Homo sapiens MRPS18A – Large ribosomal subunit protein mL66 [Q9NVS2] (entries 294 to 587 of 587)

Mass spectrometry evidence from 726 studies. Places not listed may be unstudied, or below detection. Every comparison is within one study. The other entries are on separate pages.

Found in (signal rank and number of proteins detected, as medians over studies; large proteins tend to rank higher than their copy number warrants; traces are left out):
- HaCaT cells (Homo sapiens with Human alphaherpesvirus 1) | #2800 of 5800 (1 study)
- A-498 cells | #3200 of 7400 (1 study)
- LPS141 cells | #3000 of 6600 (1 study)
- GP2d cells | #2900 of 6200 (1 study)
- Panc-1 cells | #3000 of 6600 (5 studies, 1900 to 4100)
- melanoma | #3200 of 7300 (3 studies, 3100 to 5000)
- ovarian clear cell carcinoma cells | #2900 of 6100 (1 study)
- AC16 cells (Homo sapiens with Severe acute respiratory syndrome coronavirus 2) | #2500 of 4400 (1 study)
- kidney tubular epithelial cells | #3600 of 9200 (1 study)
- PL-21 cells | #2900 of 5700 (1 study)
- BeWo b30 cells | #2400 of 4000 (1 study)
- PNT1A cells | #2800 of 5300 (1 study)
- liver spheroids | #2900 of 5900 (1 study)
- iPSC-derived myoblasts | #2900 of 5700 (1 study)
- H1975 cells | #2100 of 3000 (1 study)
- OCI-Ly1 cells | #3400 of 7900 (1 study)
- hTERT RPE-1 cells | #3400 of 7800 (2 studies, 3000 to 3800)
- brain | #2900 of 5500 (2 studies, 2000 to 3700)
- BT-549 cells | #3200 of 7000 (3 studies, 2200 to 5000)
- umbilical vein endothelial cells | #3000 of 5900 (3 studies, 2500 to 3000)
- colorectal cancer organoids | #3100 of 6300 (2 studies, 2400 to 3800)
- TT cells | #3500 of 8100 (1 study)
- vertebra bone marrow | #2900 of 5400 (1 study)
- HEL92.1.7 cells | #3000 of 5800 (1 study)
- A431/CCKBR cells | #2300 of 3500 (1 study)
- liver sinusoidal endothelial cells | #3300 of 6800 (1 study)
- SUM159PT cells | #3100 of 6400 (2 studies, 2500 to 3800)
- DU145 cells | #3100 of 6200 (2 studies, 2100 to 4100)
- Caco-2 cells (Homo sapiens with Severe acute respiratory syndrome coronavirus 2) | #2800 of 5100 (4 studies, 2000 to 3400)
- 143B cells | #2700 of 4500 (1 study)
- bone marrow mesenchymal stromal cells | #2800 of 4800 (2 studies, 2300 to 3300)
- Kasumi-1 cells | #2900 of 5200 (2 studies, 2500 to 3300)
- GAMG cells | #3400 of 7400 (1 study)
- occipital artery | #2600 of 4200 (1 study)
- SK-BR-3 cells | #2700 of 4500 (2 studies, 2200 to 3100)
- TEX cells | #3300 of 6800 (1 study)
- oral squamous cell carcinoma | #2700 of 4600 (1 study)
- HEK293T cells (Homo sapiens with Severe acute respiratory syndrome coronavirus 2) | #2900 of 5200 (1 study)
- AGS cells | #2900 of 5300 (3 studies, 2900 to 4000)
- LGG275 astrocytoma cells | #2900 of 5300 (1 study)
- germinal vesicle oocytes | #3100 of 6000 (1 study)
- telencephalic organoids | #3100 of 5900 (1 study)
- T-ALL cells | #3500 of 7500 (1 study)
- NALM-6 cells | #3600 of 8100 (1 study)
- imBMEP-A cells | #2400 of 3500 (1 study)
- Flp-In 293 cells | #3500 of 7700 (1 study)
- SET-2 cells | #3100 of 5900 (1 study)
- hepatic stellate cells | #3300 of 6400 (1 study)
- T cells | #2800 of 4800 (4 studies, 2300 to 3000)
- neurons | #3100 of 5800 (1 study)
- SKOV3-IP1 cells | #3200 of 6300 (1 study)
- C-28/I2 cells | #2500 of 3800 (1 study)
- THP-1 macrophages | #3100 of 5500 (5 studies, 2200 to 4600)
- N/TERT keratinocytes | #2800 of 4700 (1 study)
- Huh7 cells (Homo sapiens with Severe acute respiratory syndrome coronavirus 2) | #3200 of 5900 (2 studies, 2300 to 4100)
- enteroids | #3300 of 6300 (1 study)
- KMS-34 cells | #2800 of 4700 (1 study)
- NLF cells | #2500 of 3600 (1 study)
- T24 cells | #3700 of 7700 (2 studies, 3500 to 3800)
- HFFF-TERT fibroblasts (Homo sapiens with human cytomegalovirus) | #3600 of 7300 (1 study)
- LS1034 cells | #3700 of 7900 (1 study)
- H4 cells | #3000 of 5100 (1 study)
- double-positive cells | #3200 of 5800 (1 study)
- HLE-B3 cells | #2900 of 4600 (1 study)
- HCT-15 cells | #3200 of 5900 (2 studies, 2800 to 3600)
- retinal pigment epithelium | #3600 of 7100 (1 study)
- hepatocytes | #3000 of 5200 (2 studies, 2600 to 3500)
- fibroblasts (Homo sapiens with Human betaherpesvirus 5) | #3500 of 6900 (1 study)
- monocyte-derived macrophages | #3400 of 6300 (2 studies, 3300 to 3500)
- Ewing sarcoma cells | #3600 of 7300 (1 study)
- breast | #3300 of 5900 (1 study)
- CD34+ bone marrow cells | #2700 of 4100 (1 study)
- iPSC-derived midbrain dopaminergic neurons | #3500 of 6800 (2 studies, 2900 to 4200)
- Huh7 cells (Homo sapiens with MERS coronavirus) | #3600 of 6900 (1 study)
- Calu-3 cells (Homo sapiens with Severe acute respiratory syndrome coronavirus 2) | #3700 of 7400 (3 studies, 2100 to 5000)
- neuroblastoma cells | #2700 of 3800 (1 study)
- pelvis bone marrow | #3200 of 5500 (1 study)
- TIG-3 cells | #3600 of 6700 (1 study)
- HCCLM3 cells | #3300 of 5800 (1 study)
- peripheral blood AML blasts | #3200 of 5500 (1 study)
- HCC1937 cells | #2800 of 4100 (1 study)
- UM-UC-3 cells | #3100 of 5200 (1 study)
- lung | #4300 of 9800 (2 studies, 3200 to 5400)
- SU.86.86 cells | #3900 of 7900 (1 study)
- liver | #3200 of 5200 (6 studies, 2800 to 4500)
- primary hepatocytes | #3200 of 5400 (2 studies, 3200 to 3300)
- peripheral blood mononuclear cells | #3600 of 6600 (1 study)
- MEL202 R625G-DEG cells | #3900 of 7900 (1 study)
- pancreatic islets | #3300 of 5800 (2 studies, 2500 to 4200)
- foreskin fibroblasts | #3700 of 7200 (1 study)
- RC-K8 cells | #3900 of 7800 (1 study)
- A673 cells | #3400 of 5900 (2 studies, 2600 to 4200)
- KYSE-270 cells | #4000 of 8300 (1 study)
- patient-derived glioblastoma cells | #2800 of 4100 (1 study)
- CD34+ hematopoietic stem/progenitor cells | #3700 of 7000 (1 study)
- BT-20 cells | #4000 of 8100 (1 study)
- H9 embryonic stem cells | #3000 of 4600 (1 study)
- A549-ACE2 cells (Homo sapiens with Severe acute respiratory syndrome coronavirus 2) | #3400 of 5700 (3 studies, 3300 to 3700)
- brain microvascular endothelial cells | #3200 of 5100 (4 studies, 2600 to 4100)
- glioblastoma cells | #3700 of 6800 (4 studies, 1700 to 4900)
- hippocampus | #3300 of 5300 (1 study)
- A549-ACE2 cells | #3400 of 5700 (3 studies, 3300 to 3900)
- craniopharyngioma | #3300 of 5300 (1 study)
- RPMI 8226 cells | #3200 of 4900 (1 study)
- HBEC3-KT cells | #3100 of 4600 (1 study)
- HPAF-II cells | #3200 of 4900 (1 study)
- bronchial epithelial cells (Homo sapiens with Severe acute respiratory syndrome coronavirus 2) | #3300 of 5400 (1 study)
- CA1 region of hippocampus | #3300 of 5300 (1 study)
- iPSC-derived neuronal cells | #4000 of 7600 (1 study)
- colon mucosa | #3100 of 4600 (2 studies, 2900 to 3300)
- ERα-CALUX cells | #3200 of 4700 (1 study)
- A549-hACE2 cells | #3800 of 6700 (1 study)
- head and neck squamous cell carcinoma tumor | #4500 of 9200 (1 study)
- 293T cells | #4100 of 7600 (1 study)
- 293T cells (Homo sapiens with Severe acute respiratory syndrome coronavirus 2) | #4100 of 7600 (1 study)
- luminal progenitor cells | #3600 of 5800 (1 study)
- A549-hACE2 cells (Homo sapiens with Severe acute respiratory syndrome coronavirus 2) | #3800 of 6700 (1 study)
- cerebral organoids | #3900 of 6900 (2 studies, 3100 to 4700)
- GSC456 glioblastoma stem cells | #3900 of 7000 (1 study)
- pancreatic tumor | #4300 of 8200 (2 studies, 3300 to 5200)
- iPSC-derived retinal pigment epithelium | #4100 of 7600 (1 study)
- bronchial epithelial cells | #3500 of 5500 (1 study)
- BJ-5ta cells | #3800 of 6400 (1 study)
- urothelial cells (Homo sapiens with BK polyomavirus) | #4200 of 7500 (1 study)
- peripheral blood leukemia cells | #3600 of 5600 (3 studies, 3200 to 3900)
- DKFZ-BT40 cells | #3600 of 5600 (1 study)
- DKFZ-BT66 cells | #3700 of 5700 (1 study)
- HPNE cells | #3400 of 4900 (1 study)
- HUVEC-CS cells | #3800 of 5900 (1 study)
- urothelial cells | #4300 of 7500 (1 study)
- renal proximal tubular epithelial cells | #4300 of 7500 (1 study)
- bronchial epithelial cells (Homo sapiens with Severe acute respiratory syndrome-related coronavirus) | #3600 of 5400 (1 study)
- OVCAR-8 cells | #3900 of 6300 (2 studies, 3500 to 4400)
- HPAC cells | #3900 of 6100 (1 study)
- cultured breast cell line | #4100 of 6900 (1 study)
- renal proximal tubular epithelial cells (Homo sapiens with BK polyomavirus) | #4300 of 7500 (1 study)
- synovial fibroblasts | #3900 of 6000 (1 study)
- cervical squamous cell carcinoma cells | #4100 of 6300 (1 study)
- iPSC-derived cardiac cells | #4200 of 6800 (1 study)
- SW1990 cells | #4300 of 7000 (1 study)
- cortical organoids | #4000 of 6100 (1 study)
- A549-ACE2 cells (Homo sapiens with Severe acute respiratory syndrome-related coronavirus) | #3900 of 5700 (1 study)
- 1321N1 cells | #5400 of 11000 (1 study)
- LX-2 cells | #4500 of 7300 (2 studies, 4200 to 4700)
- thoracic aorta | #4300 of 6800 (1 study)
- metastatic pancreatic ductal adenocarcinoma tumor | #4400 of 7000 (1 study)
- THP-1 macrophages (Homo sapiens with Vaccinia virus) | #4500 of 7200 (1 study)
- NCI-H929 cells | #4900 of 8500 (1 study)
- pancreas | #4200 of 6300 (2 studies)
- esophagus | #4100 of 6000 (1 study)
- RCC4 cells | #4300 of 6300 (1 study)
- placenta barrier model | #4500 of 7000 (1 study)
- prefrontal cortex | #5000 of 8500 (1 study)
- hESC-derived organoids | #4600 of 7200 (1 study)
- mesangial cells | #4500 of 6800 (1 study)
- iPSC-derived endothelial cells | #4500 of 6700 (1 study)
- KM12C cells | #4600 of 6800 (1 study)
- fibroblasts (Homo sapiens with human cytomegalovirus) | #4600 of 6600 (1 study)
- JJN-3 cells | #5200 of 8400 (1 study)
- fibroblasts (Homo sapiens with Murine respirovirus) | #4900 of 7300 (1 study)
- cholangiocytes | #5200 of 7500 (1 study)
- COR-L24 cells | #5600 of 8500 (1 study)

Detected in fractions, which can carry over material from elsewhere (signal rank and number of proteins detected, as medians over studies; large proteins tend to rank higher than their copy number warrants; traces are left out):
- HEK293T cells, mitoribosomes | #57 of 580 (1 study)
- K562 cells, mitochondria | #290 of 3100 (1 study)
- HEK293T cells, mitochondria | #360 of 2700 (2 studies, 240 to 490)
- HEK293 cells, polysome fractions 11-20 | #340 of 2300 (1 study)
- HCT116 cells, mitochondria | #390 of 1900 (2 studies, 170 to 600)
- induced pluripotent stem cells, mitochondria-enriched membranes | #610 of 3300 (1 study)
- HEK293 cells, mitochondria | #630 of 3100 (4 studies, 110 to 720)
- fibroblasts, mitochondria | #580 of 2300 (1 study)
- SH-SY5Y cells, mitochondria | #660 of 3000 (1 study)
- K562 cells, mitochondria soluble fraction | #610 of 2200 (1 study)
- U2OS cells, mitochondria-enriched membranes | #840 of 3900 (1 study)
- HEK293F cells, microsomes | #810 of 3500 (1 study)
- IMR-90 cells, soluble fraction | #2100 of 7100 (1 study)

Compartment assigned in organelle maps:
- mitochondrion | U2OS cells, Flp-In 293 cells, MRC-5 cells, fibroblasts, HFFF2 cells, liver, HEK293 cells, SGBS adipocytes, iNeurons, iPSC-CMs, A549 cells

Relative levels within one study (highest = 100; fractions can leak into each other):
- HL-60 cells 100, SIG-M5 cells 67, SKM-1 cells 64, MV4-11 cells 60, down to Kasumi-1 cells 24
- TT cells 100, KYSE-270 cells 73, SU.86.86 cells 71, COR-L24 cells 28
- MIA PaCa-2 cells 100, AsPC-1 cells 86, PANC-1 cells 45, HPAC cells 39, down to Panc 10.05 cells 24
- fractions of neural stem cells: whole 100, cytosol 97, nucleus 44
- fractions of HEK293T cells: whole 100, microsomes 48, REEP5-positive ER membrane vesicles 34
- fractions of HEK293T cells: whole 100, microsomes 57, SEC61b-positive ER membrane vesicles 55
- fractions of MDA-MB-231 cells: motile vesicles 100, blebbisomes 41, large extracellular vesicles 9

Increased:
- 6 Gy irradiation (48 h) vs untreated, in PBRM1 knockout cells — human 1BR3-hTERT immortalized fibroblasts — 1.3x (n=2)
- 22Rv1 prostate cancer cells vs benign RWPE-1 cells, both in MEM — human 22Rv1 prostate cancer cells vs human RWPE-1 benign prostate epithelial cells — 1.8x (n=3)
- EBV infection (4 days) vs uninfected — primary B cells isolated from human peripheral blood and cultured — 1.4x (n=3)
- EBV infection (7 days) vs uninfected — primary B cells isolated from human peripheral blood and cultured — 1.5x (n=3)
- EBV infection (14 days) vs uninfected — primary B cells isolated from human peripheral blood and cultured — 1.4x (n=3)
- EBV infection (28 days) vs uninfected — primary B cells isolated from human peripheral blood and cultured — 1.5x (n=3)
- cortical organoids (IDMA medium) vs undifferentiated iPSCs — 10-week cortical organoids differentiated from human induced pluripotent stem cells vs human induced pluripotent stem cells (UCLiOO017-A-1 line) — 2.1x (n=3)
- cortical organoids (BrainPhys medium) vs undifferentiated iPSCs — 10-week cortical organoids differentiated from human induced pluripotent stem cells vs human induced pluripotent stem cells (UCLiOO017-A-1 line) — 3.7x (n=3)
- 60 days of differentiation vs undifferentiated stem cells — human neocortex-derived neuroepithelial stem cell cultures — 1.7x (n=3)
- 90 days of differentiation vs undifferentiated stem cells — human neocortex-derived neuroepithelial stem cell cultures — 2.4x (n=3)
- rosiglitazone vs solvent control — adipocytes differentiated in culture from stromal vascular fraction cells of human subcutaneous adipose tissue — 2.2x (n=7)
- BRG1 knockout after 8 months vs early time point — human HCT116 colorectal cancer cells — 1.6x (n=2)
- alternative oxidase expression vs none, in COX4I1/COX4I2 knockout cells — human HEK293 cells — 2.1x (n=3, technical repeats)
- AOX expression in COX6B1 knockout vs COX6B1 knockout — human HEK293 cells — 1.5x (n=3)
- cysteine-free medium vs complete medium (24 h) — human HEK293T cells — 1.7x (n=4)
- cysteine-free vs cysteine-containing medium, LRRC58 siRNA — human HEK293T cells — 2x (n=3)
- HCMV infection (72 h) vs mock, in wild-type cells — human HFF-1 foreskin fibroblasts — 2.1x (n=4)
- 50 µM mitragynine (24 h) vs DMSO vehicle — human HT-29 colorectal adenocarcinoma cells — 2.3x (n=5)
- MERS-CoV infection (24 h) vs mock — human Huh7 hepatoma cells — 1.5x (n=3)
- replicative senescent vs proliferative — NP-40-insoluble fraction of human IMR90 lung fibroblasts — 1.6x (n=4)
- iPSC 201B7 vs parental dermal fibroblasts — human induced pluripotent stem cells 201B7 vs human dermal fibroblasts HDF1388 in culture — 1.7x (n=3)
- day 60 vs day 5 of maturation, wild type — human iPSC-derived cardiomyocytes — quantified only in WT day 60 flat (n=3)
- day 60 vs day 5 of maturation, cTnC D65A mutant — human iPSC-derived cardiomyocytes — 4.3x (n=3)
- day 11 of differentiation vs day 0 iPSCs — human Ff-I01 iPSCs differentiated into hepatocyte-like cells in 2D culture — 1.4x (n=3)
- day 13 of differentiation vs day 0 iPSCs — human Ff-I01 iPSCs differentiated into hepatocyte-like cells in 2D culture — 1.7x (n=3)
- day 17 of differentiation vs day 0 iPSCs — human Ff-I01 iPSCs differentiated into hepatocyte-like cells in 2D culture — 2.5x (n=2)
- day 21 of differentiation vs day 0 iPSCs — human Ff-I01 iPSCs differentiated into hepatocyte-like cells in 2D culture — 2.1x (n=3)
- imatinib-resistant ImR vs parental K562, both drug-free — human K562 chronic myeloid leukemia cells and their imatinib-resistant derivative ImR — 1.5x (n=4)
- hepatocellular carcinoma tumor vs adjacent non-tumor tissue — liver tissue from patients with hepatocellular carcinoma — 2.9x (n=124)
- hepatocellular carcinoma vs intrahepatic cholangiocarcinoma on normal liver — fresh-frozen tumour tissue from patients with liver or bile duct cancers — 11x (n=6)
- LNCaP prostate cancer cells vs benign RWPE-1 cells, both in MEM — human LNCaP prostate cancer cells vs human RWPE-1 benign prostate epithelial cells — 2.1x (n=3)
- day 59 duct-like organoids vs day 13 pancreatic progenitors — pancreatic cells differentiated in vitro from human embryonic stem cell line HUES8 — 1.4x (n=3)
- SW620 vs SW480 cells — human SW620 colorectal adenocarcinoma cells vs human SW480 colorectal adenocarcinoma cells — 1.3x (n=3)
- Semliki Forest virus infection vs mock — human THP-1 cells — 1.6x (n=4)

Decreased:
- PeS-9 (4 µM, 48 h) vs DMSO vehicle — human 22Rv1 prostate cancer cells — 3.7x (n=3)
- RTCB knockout vs non-targeting control, both pre-treated with interferon alpha — human A549 lung adenocarcinoma cells pre-treated with interferon alpha — 1.6x (n=4)
- LPS (24 h) vs untreated — differentiated polarized monolayers of human ARPE-19 cells — 3.3x (n=3)
- BT-549 triple-negative breast cancer cells vs non-tumorigenic MCF-10A cells — human BT-549 breast cancer cells vs human MCF-10A breast epithelial cells — 3.7x (n=9)
- IMT1 (24 h) vs untreated — cultured human cancer cells — 1.9x (n=5)
- IMT1 (48 h) vs untreated — cultured human cancer cells — 2.9x (n=5)
- IMT1 (96 h) vs untreated — cultured human cancer cells — 3.1x (n=5)
- hESC-macrophage engraftment vs no macrophages, day 3 — engineered cardiac microtissues from human embryonic stem cell-derived cardiomyocytes and fibroblasts — 2x (n=7)
- 20 µM berberine vs DMSO control — human DLD-1 colon cancer cells — 2.5x (n=3, technical repeats)
- 40 µM berberine vs DMSO control — human DLD-1 colon cancer cells — 2.4x (n=3, technical repeats)
- GC7 vs untreated — human DU145 prostate cancer cells — 3.2x (n=3)
- chloroquine vs untreated — human Hap1 cells — 1.4x (n=2)
- GTPBP8 knockout vs wild type — mitochondria isolated from human HEK293 cells — 2x (n=3)
- MFN2 knockout vs wild type — human HEK293 cells — 1.6x (n=5)
- COX6B1 knockout vs wild type — human HEK293 cells — 2.5x (n=3)
- ATP5F1B knockout vs wild type — human HEK293 cells — 2.6x (n=3)
- doxycycline-induced SPG7 E409Q vs uninduced (DMSO) — human HEK cells with inducible His-tagged SPG7 — 1.9x (n=5)
- chronic heat stress 39 °C for 1 day vs 37 °C, wild type — human HEK293T cells — 1.5x (n=3)
- chronic heat stress 39 °C for 4 days vs 37 °C, Hsp90α knockout — human HEK293T cells — 2.1x (n=3)
- chronic heat stress 39 °C for 4 days vs 37 °C, Hsp90β knockout — human HEK293T cells — 1.7x (n=3)
- MG132 vs DMSO in complete medium — human HEK293T cells — 1.5x (n=4)
- MLN4924 vs DMSO in complete medium — human HEK293T cells — 1.8x (n=4)
- elesclomol with CuCl2 vs vehicle (DMSO) — human HT-1080 fibrosarcoma cells — 1.6x (n=3)
- hydrogen peroxide (2 h, lysed 24 h later) vs untreated — proliferative early-passage human IMR90 lung fibroblasts — 2.3x (n=3)
- Ngn2-induced neurons (18 days) vs hiPSCs — human hiPSC-derived Ngn2-induced neurons vs human hiPSCs — 1.6x (n=2)
- day 12 vs day 0 of neuronal differentiation — H9 human embryonic stem cells differentiating into induced neurons by NGN2 induction — 1.4x (n=2)
- day 5 vs day 3 of doxycycline-induced NGN3 differentiation — human NGN3-inducible iPSC-derived neurons (NGN3m line) differentiated in culture — quantified only in Day 3 (n=3)
- MYLIP knockdown vs non-targeting control — lysosomes isolated by Lyso-IP from human K562 CRISPRi cells (total lysosomal extract) — 1.4x (n=3)
- ATP6V1E1 knockdown vs non-targeting control — lysosomes isolated by Lyso-IP from human K562 CRISPRi cells (total lysosomal extract) — 1.3x (n=3)
- lymphocyte-rich hepatocellular carcinoma vs adjacent normal tissue — formalin-fixed paraffin-embedded liver tissue from patients with hepatocellular carcinoma — 2.1x (n=13)
- day 15 of differentiation vs day 0, wild type — human LUHMES cells differentiated towards neurons in culture — 2.9x (n=3)
- TR-57 (150 nM, 48 h) vs DMSO vehicle — human MDA-MB-231 triple-negative breast cancer cells — 5.5x (n=11)
- MDA-MB-231 triple-negative breast cancer cells vs non-tumorigenic MCF-10A cells — human MDA-MB-231 breast cancer cells vs human MCF-10A breast epithelial cells — 3.8x (n=9)
- BCL2 inhibitor (72 h) vs DMSO — human high-grade serous ovarian cancer cells — quantified only in DMSO (n=3)
- STAU1 knockdown vs control — human RD embryonal rhabdomyosarcoma cells — 1.6x (n=3)
- doxycycline-induced EWSR1-FLI1 knockdown vs untreated — human RD-ES Ewing sarcoma cells with doxycycline-inducible EWSR1-FLI1 shRNA — 1.6x (n=3)
- day 18 vs day 0 of neuronal induction, 3D culture — human ReNcell neural stem cells differentiated into neurons — 1.3x (n=2)
- 10 µM TBBPA vs DMSO (8 days) — in vitro differentiated human SGBS adipocytes — 3.2x (n=4)
- retinoic acid (7 days) vs vehicle — human SH-SY5Y neuroblastoma cells — quantified only in vehicle 7 d (n=3)
- 4 days vs 0 min of differentiation — human pluripotent stem cells differentiating into cerebral organoids — 1.3x (n=4)
- 8 days vs 0 min of differentiation — human pluripotent stem cells differentiating into cerebral organoids — 1.3x (n=4)
- lytic reactivation vs latent, both UV-crosslinked — XRNAX interphase extracts from KSHV-infected human TREx-BCBL1-RTA cells — 2.5x (n=2)

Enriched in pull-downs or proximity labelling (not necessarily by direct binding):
- HA-EDEM2 pull-down vs empty vector pull-down — anti-HA pull-downs from human A375 melanoma cells — 8.4x (n=3)
- GFP-ELOF1 pull-down vs GFP alone, untreated — GFP pull-downs from chromatin-enriched fractions of human cells — quantified only in ELOF1 (n=4)
- GFP-ELOF1 pull-down vs GFP alone, after UV — GFP pull-downs from chromatin-enriched fractions of human cells — quantified only in ELOF1 UV (n=4)
- mutant GFP-ELOF1 pull-down vs GFP alone, untreated — GFP pull-downs from chromatin-enriched fractions of human cells — quantified only in ELOF1 mutant (n=4)
- mutant GFP-ELOF1 pull-down vs GFP alone, after UV — GFP pull-downs from chromatin-enriched fractions of human cells — quantified only in ELOF1 mutant UV (n=4)
- x-alk-IAA probe with UV vs without UV — neutravidin pull-downs of clicked probe-labeled proteins from human epithelial cancer cells — quantified only in x-alk-IAA UV (n=4)
- hnRNP U immunoprecipitation vs control IgG — immunoprecipitates from cytoplasmic extracts of human HCT116 cells — quantified only in hnRNP U IP (n=4)
- RNase H digestion of 28S rRNA vs no RNase H — UV-crosslinked human HCT116 cells, RNA-crosslinked proteins released by targeted RNase H digestion — 2.1x (n=5)
- RNase H digestion of full-length 45S rRNA vs no RNase H — UV-crosslinked human HCT116 cells, RNA-crosslinked proteins released by targeted RNase H digestion — 2.2x (n=4)
- anti-p62 immunoprecipitation vs IgG control, tetrasomy 5 cells with DMSO — immunoprecipitates from human HCT116 colon carcinoma cells — quantified only in 5/4 p62 DMSO (n=4)
- anti-p62 immunoprecipitation vs IgG control, tetrasomy 5 cells with bafilomycin A1 — immunoprecipitates from human HCT116 colon carcinoma cells — quantified only in 5/4 p62 BafA1 (n=4)
- GTPBP8-BirA* vs mitochondrial targeting sequence-BirA* control — streptavidin pull-downs of biotinylated proteins from mitochondria of human HEK293 Flp-In T-REx cells expressing BirA* fusions — quantified only in GTPBP8 BioID (n=3)
- GTPBP8 S124A-BirA* vs mitochondrial targeting sequence-BirA* control — streptavidin pull-downs of biotinylated proteins from mitochondria of human HEK293 Flp-In T-REx cells expressing BirA* fusions — quantified only in S124A BioID (n=3)
- SLC6A8 wild-type pull-down vs GFP alone — Strep-Tactin pull-downs from human HEK293 Jump-In cells expressing Strep-HA tagged bait — 8.4x (n=2)
- MTS-APEX2 labelling pull-down vs negative control — streptavidin pull-downs of biotin-labelled proteins from human HEK293 cells expressing mitochondrial matrix-targeted APEX2 — quantified only in MTS-APEX2 (n=3)
- NDUFAB1-FLAG pull-down vs wild-type control pull-down — anti-FLAG pull-downs from human HEK293T cells — 4.2x (n=3)
- GTPBP5::FLAG pull-down vs control HEK293T FLAG pull-down — anti-FLAG pull-downs from mitochondria of human HEK293T Flp-In T-REx cells — 8.2x (n=2)
- H1.2 pull-down vs empty beads — Strep-Tactin pull-downs from human HEK293T cell lysate — 160x (n=3)
- Flag-YTHDC1 pull-down vs empty vector pull-down — anti-FLAG pull-downs from human HEK293T cells — 7.3x (n=3)
- AFG3L2-His pull-down vs cells without His-tagged bait — anti-His pull-downs from human HEK293T Flp-In T-REx cells after DSP cross-linking and digitonin lysis — 2.6x (n=4)
- HA-tagged IGF2BP2 pull-down vs empty-vector control pull-down, Zika virus-infected — anti-HA pull-downs from human Huh7.5 hepatoma cells — quantified only in IGF2BP2 ZIKV (n=5)
- SAMMSON probe pull-down vs LacZ control probe pull-down — ChIRP pull-downs from human OMM1 uveal melanoma cells — quantified only in SAMMSON probe (n=3)
- MXP probe pull-down vs DMSO beads — pull-downs from lysates of BRCA1-corrected human UWB1.289 ovarian cancer cells — quantified only in Corrected MXP (n=2)
- MXP probe pull-down vs negative-control probe MXP-NC — pull-downs from lysates of BRCA1-corrected human UWB1.289 ovarian cancer cells — quantified only in Corrected MXP (n=2)

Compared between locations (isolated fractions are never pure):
- membrane/organelle fraction vs cytosol, resting cells — Homo sapiens CD4+ T cells — 2.4x higher (n=3)
- fibroblasts vs iPSCs — Homo sapiens — 1.3x lower (n=3)
- foreskin fibroblasts vs H9 embryonic stem cells — Homo sapiens — 1.3x lower (n=3)
- nuclear fraction vs cytoplasmic fraction — Homo sapiens HEK293F cells — 2.8x higher (n=4)
- microsomes vs cell lysate — human HEK293T cells expressing cleavable epitope-tagged REEP5 — 2x lower (n=3)
- microsomes vs cell lysate — human HEK293T cells expressing cleavable epitope-tagged SEC61b — 1.8x lower (n=3)
- HepG2 cells vs PH5CH hepatocytes — Homo sapiens — 1.7x higher (n=3)
- HT-29 cells vs iPSCs — Homo sapiens — 1.3x higher (n=3)
- HUVECs vs iPSCs — Homo sapiens — 2.7x higher (n=3)
- nucleus vs whole cell input — human neural stem cells — 2.1x lower (n=4)
- nucleus vs cytosol — human neural stem cells — 1.9x lower (n=4)